**Pseudomonas putida atoB (3-oxoadipate CoA-transferase)**

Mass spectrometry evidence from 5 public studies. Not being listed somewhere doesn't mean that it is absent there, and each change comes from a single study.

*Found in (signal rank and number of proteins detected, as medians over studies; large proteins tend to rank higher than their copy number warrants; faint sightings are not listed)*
- cultured cells: #960 of 2600 (4 studies, 410 to 1400)

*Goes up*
- acetate vs glucose as sole carbon source [rhamnolipid-producing Pseudomonas putida JAG1 (KT2440 derivative) cells grown in M9 mineral medium]: 1.7× (n=5)

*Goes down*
- p-coumarate added to D-alanine and L-malate vs D-alanine and L-malate alone [engineered Pseudomonas putida KT2440 strain grown in M9 minimal medium]: quantified only in alanine + malate (n=3)
- 0.5 uM PQQ vs DMSO, start-phase culture [Pseudomonas putida KT2440 cells]: 4.8× (n=4)
- 50 uM PQQ vs DMSO, start-phase culture [Pseudomonas putida KT2440 cells]: 5.7× (n=4)